**Arabidopsis thaliana At4g30620, Nucleoid-associated protein At4g30620, chloroplastic**

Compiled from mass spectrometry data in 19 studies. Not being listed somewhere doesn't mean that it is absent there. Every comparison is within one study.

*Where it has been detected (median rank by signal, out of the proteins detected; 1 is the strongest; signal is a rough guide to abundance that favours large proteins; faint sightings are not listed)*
- whole plant: rank 1300 of 7700 (2 studies, 1200 to 1400)
- seedling (Arabidopsis thaliana with Actinacidiphila cocklensis): rank 930 of 2400 (1 study)
- leaf: rank 1400 of 2800 (7 studies, 1000 to 2600)
- seedling: rank 2200 of 4700 (9 studies, middle half 1500 to 2600)
- seedling (Arabidopsis thaliana with Actinacidiphila bryophytorum): rank 1600 of 2400 (1 study)

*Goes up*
- 24 h white light vs 0 h (etiolated), in whole seedlings of Arabidopsis thaliana Col-0 grown 3 days in the dark: 2.5x (n=3)
- 48 h white light vs 0 h (etiolated), in whole seedlings of Arabidopsis thaliana Col-0 grown 3 days in the dark: 3.3x (n=3)
- 72 h white light vs 0 h (etiolated), in whole seedlings of Arabidopsis thaliana Col-0 grown 3 days in the dark: 3.2x (n=3)
- 96 h white light vs 0 h (etiolated), in whole seedlings of Arabidopsis thaliana Col-0 grown 3 days in the dark: 3.4x (n=3)

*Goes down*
- carbon starvation vs control with carbon, in Arabidopsis thaliana Col-0 plants: 1.9x (n=4)
- nitrogen starvation vs control with nitrogen, in Arabidopsis thaliana Col-0 plants: 3x (n=4)
- nitrogen starvation vs control with nitrogen, in atg5 knockout, in Arabidopsis thaliana plants: 5.5x (n=4)
- carbon starvation vs control with carbon, in atg7 knockout, in Arabidopsis thaliana plants: 2.3x (n=4); this study has 2 more such comparisons

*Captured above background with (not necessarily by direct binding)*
- Tic22-TurboID vs no TurboID, Col-0, normal light, in streptavidin pull-downs of biotinylated proteins from leaves of Arabidopsis thaliana plants: 22x (n=3)
- Tic22-TurboID vs no TurboID, Col-0, high light, in streptavidin pull-downs of biotinylated proteins from leaves of Arabidopsis thaliana plants: quantified only in Tic22-TID Col-0 HL (n=3)